Ppp6r3 – Protein phosphatase 6 regulatory subunit 3, Cricetulus griseus [G3I5B3]

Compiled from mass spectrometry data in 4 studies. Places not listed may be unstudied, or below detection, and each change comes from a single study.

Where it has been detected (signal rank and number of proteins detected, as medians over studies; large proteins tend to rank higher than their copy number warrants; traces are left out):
CHO-K1 cells  no. 1100 of 4400 (3 studies, 370 to 1300)
CHO cells  no. 840 of 1200 (1 study)
CHO-K1GS cells  no. 2500 of 4700 (1 study)